**Mtl, AT17867p, Drosophila melanogaster**

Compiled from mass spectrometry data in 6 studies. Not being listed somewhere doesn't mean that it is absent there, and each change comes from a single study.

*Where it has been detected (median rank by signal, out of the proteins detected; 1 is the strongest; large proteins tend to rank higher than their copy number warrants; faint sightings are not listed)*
• head | rank 2200 of 5300 (3 studies, 1500 to 2300)
• testis | rank 3200 of 5700 (1 study)
• prepupa | rank 4000 of 6900 (1 study)

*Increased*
• whole third instar Drosophila melanogaster larvae | heterozygous atg2 mutation vs mtDNA mutator alone | 1.5x (n=4)